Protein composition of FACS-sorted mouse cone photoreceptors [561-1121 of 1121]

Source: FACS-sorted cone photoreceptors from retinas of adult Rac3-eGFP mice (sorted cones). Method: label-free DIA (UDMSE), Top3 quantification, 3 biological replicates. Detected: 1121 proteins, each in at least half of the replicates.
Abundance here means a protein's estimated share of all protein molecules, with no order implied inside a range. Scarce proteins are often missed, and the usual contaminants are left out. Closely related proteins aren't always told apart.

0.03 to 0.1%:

- Acaa1a
- Acad8
- Acat1
- Actn3
- Add3
- Ankrd11
- Arg1
- Arhgef2
- Atp6ap1
- Auh
- Bcat1
- Capza1
- Chtop
- Cisd2
- Cndp2
- Col11a2
- Cops6
- Csnk2b
- Cutc
- Cyb5b
- Dad1
- Dars1
- Ddt
- Dhdh
- Dlst
- Dstn
- Dynll1
- Eif2s3x
- Ephx2
- Etfa
- Fh
- Gps1
- Gsdma2
- Gsr
- Hcn1
- Hnrnpll
- Htatsf1
- Idh1
- Ilf3
- Impdh2
- Ipo5
- Katnal2
- Kpnb1
- Lancl2
- Lsm2
- Lsm4
- Lypla1
- Lyz1
- Macroh2a2
- Map1lc3a
- Mpi
- mt-Nd3
- Naca
- Nae1
- Nap1l1
- Napa
- Napg
- Naxe
- Ndufa12
- Ndufa2
- Ndufa7
- Ndufb7
- Ndufc2
- Ndufs5
- Ndufs8
- Nucks1
- Ogdh
- Otub1
- Pafah1b2
- Pcbp4
- Pfas
- Pfkp
- Phb1
- Pitpnm1
- Pnp
- Ppib
- Ppp1cb
- Ppp1cc
- Ppp1r7
- Prdx6
- Prmt1
- Prpf8
- Psma1
- Psma2
- Psmb2
- Psmb4
- Psmc2
- Psmc5
- Psmd1
- Psmd13
- Puf60
- Rab18
- Rab6b
- Rab7a
- Rer1
- Rom1
- Rpl13
- Rpl14
- Rpl15
- Rpl17
- Rpl35
- Rpl36
- Rpl5
- Rpl9
- Rps10
- Rps11
- Rps12
- Rps14
- Rps19
- Rps2
- S100a14
- Safb
- Sar1a
- Sf3b2
- Sf3b6
- Sfxn3
- Skp1
- Slc12a5
- Slc25a22
- Slc2a1
- Snrnp200
- Snrpd2
- Spg11
- Spr
- Srrm1
- Srrt
- Sv2a
- Sv2c
- Synj1
- Thyn1
- Tmed4
- Tmed9
- Tmem230
- Tra2a
- Tsnax
- Tufm
- U2af1
- Xpo1
- Yars1
- Ywhag

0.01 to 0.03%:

- Acadm
- Acp1
- Acsl1
- Actl6a
- Actn4
- Actr1b
- Actr3
- Adk
- Adprs
- Adrm1
- Afg2a
- Agr2
- Ahcyl1
- Ahcyl2
- Aifm1
- Akr1a1
- Akr1e2
- Aldh5a1
- Aldh9a1
- Anxa7
- Ap2a1
- Ap2b1
- Ap2m1
- Ap2s1
- Apeh
- Apoo
- Arf4
- Arglu1
- Arl1
- Arl6ip5
- Arpc4
- As3mt
- Atp1a1
- Atp1a2
- Atp2a3
- Atp2b4
- Atp4a
- Atp5f1e
- Atp6ap2
- Atp6v1e2
- Atp6v1f
- Bcap31
- Bdh1
- Blvra
- Bmal2
- Cabp1
- Cadm3
- Capza2
- Cbx3
- Ccar1
- Cd59a
- Cenpv
- Cfdp1
- Chchd3
- Cmas
- Cmpk1
- Copb1
- Copb2
- Cops3
- Cops7a
- Copz1
- Cotl1
- Cox5a
- Cpsf6
- Crot
- Cse1l
- Cul3
- Cyc1
- D1Pas1
- Dctn1
- Ddi2
- Ddost
- Ddx42
- Ddx46
- Ddx6
- Dlg4
- Dnaja2
- Dnajb11
- Dnm3
- Drg1
- Echs1
- Eef1d
- Ehd4
- Eif1a
- Eif2s2
- Eif3b
- Eif4e
- Enoph1
- Erlin1
- Etfb
- Fahd2a
- Fam162a
- Farsa
- Fis1
- Fkbp2
- Fkbp3
- G3bp2
- G6pdx
- Galk2
- Gatd3
- Get3
- Gfus
- Glud1
- Gmps
- Gnaq
- Gnat3
- Gnaz
- Gnb2
- Gnb5
- Gorasp2
- Hdgfl2
- Hdhd2
- Hmgb3
- Hsd17b12
- Hsd17b4
- Icmt
- Inpp1
- Ipo7
- Isoc2a
- Krt18
- Lman1
- Lyar
- Macrod1
- Manf
- Map2
- Map2k6
- Mapk1
- Mapre3
- Mat2b
- Mef2d
- Memo1
- Mpp4
- Mta2
- Mxra7
- Myg1
- Nadk2
- Napb
- Nars1
- Ncbp1
- Nccrp1
- Ncoa5
- Ndufa11
- Ndufa3
- Ndufa9
- Ndufb1
- Ndufb9
- Ndufs7
- Ndufv2
- Necap1
- Nedd4
- Nomo1
- Nop56
- Nsfl1c
- Nudc
- Nudt2
- Oard1
- Oat
- Ostc
- Oxct1
- Pabpn1
- Pacsin2
- Pafah1b1
- Pak2
- Pcif1
- Pcmt1
- Pde6a
- Pde6b
- Pdia4
- Pdia6
- Pfkm
- Pgam2
- Pgls
- Pgp
- Pgrmc1
- Pgrmc2
- Phb2
- Phf5a
- Polr2e
- Ppid
- Ppil1
- Ppme1
- Ppp1ca
- Ppp2r2a
- Ppp3ca
- Prep
- Prkaca
- Prkacb
- Prkar1a
- Prmt5
- Prmt8
- Prpsap2
- Prxl2a
- Psma5
- Psmb5
- Psmc3
- Psmc6
- Psmd11
- Psmd2
- Psmd3
- Psmd5
- Psmd6
- Psme3
- Ptges3
- Ptgr2
- Ptpa
- Pygb
- Rab10
- Rab11a
- Rab11b
- Rab26
- Rab5a
- Rab5c
- Rab6a
- Ranbp3
- Rangap1
- Rap1gap
- Rap1gds1
- Rbbp4
- Rbm25
- Rbm8a
- Rcc1
- Rhot2
- Rlbp1
- RO60
- Rpl10a
- Rpl13a
- Rpl18a
- Rpl23
- Rpl24
- Rpl26
- Rpl28
- Rpl3
- Rpl30
- Rpl35a
- Rpl36a
- Rpl38
- Rpl6
- Rpl7
- Rpl8
- Rprd1a
- Rps15a
- Rps16
- Rps17
- Rps24
- Rps26
- Rps28
- Rps7
- Rufy3
- Sap18
- Sar1b
- Sars1
- Sart3
- Scamp1
- Sdhc
- Sec61b
- Serbp1
- Sez6l
- Sf1
- Sf3b1
- Sirt2
- Slc25a13
- Slc38a3
- Smarca5
- Smc3
- Sms
- Smu1
- Snap25
- Snrnp40
- Snrpa1
- Snrpf
- Srprb
- Srsf10
- Srsf6
- Ssr4
- Stoml2
- Sugt1
- Supt5h
- Surf4
- Syngr3
- Terf2ip
- Thop1
- Thumpd1
- Tlcd3b
- Tmx2
- Tnpo1
- Tomm22
- Top1
- Tpr
- Trappc3
- Trnt1
- Tubb1
- Tubb2a
- Txndc5
- Uba1y
- Uba3
- Ube2e3
- Ube2i
- Ube2l3
- Ube2v2
- Ublcp1
- Ubxn7
- Usp5
- Vamp3
- Vapb
- Vim
- Vma12
- Vma21
- Vma22
- Wars1
- Wdr5
- Ywhah
- Znf512
- Zranb2

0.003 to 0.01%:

- Abhd10
- Actn1
- Ago2
- Aip
- Ap3b2
- Arfip2
- Armt1
- Arpc3
- Atp1a4
- Btf3l4
- Camk2b
- Camk2g
- Caskin2
- Cdc5l
- Cdk5
- Cdkn2aip
- Cpt2
- Dcun1d2
- Ddx3x
- Dnm2
- Dpf3
- Drap1
- Eif3e
- Eif4h
- Emc2
- Fbl
- Fkbp8
- Gale
- Glmn
- Glrx
- Glrx3
- Gnai3
- Gnas
- Gtf2b
- Hsd17b8
- Hspa2
- Lap3
- Luc7l
- Mapre1
- Mtx1
- Ndufaf2
- Nhp2
- Npl
- Nup93
- Parg
- Pcna
- Pgk2
- Pin1
- Plxna3
- Pmm2
- Ppm1a
- Ppp4c
- Ppp5c
- Prdx4
- Prpf4
- Prps2
- Psmd12
- Pygl
- Q8VE95, UPF0598 protein C8orf82 homolog
- Rab13
- Rab28
- Rab3d
- Rab4a
- Rab8a
- Rad21
- Rbbp6
- Rgs9bp
- Rmdn3
- Rnf2
- Rnh1
- Rplp2
- Sart1
- Selenbp1
- Slc25a31
- Smarce1
- Snrpb2
- Spag7
- Spcs2
- Strbp
- Tmem33
- U2af1l4
- Ubl5
- Ubqln2
- Usp24
- Usp39
- Ybx3

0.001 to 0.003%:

- Asap1
- Atp2b2
- Atp8b5
- Ctnnb1
- Gfap
- Gna12
- Gnai2
- Hk3
- Krt8
- Lin7b
- Picalm
- Plxna4
- Pmfbp1
- Rab2b
- Rdh14
- Sfn
- Sh3gl1
- Syt2
- Top2a

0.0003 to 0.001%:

- Alyref2
- Gnai1
- Rab33b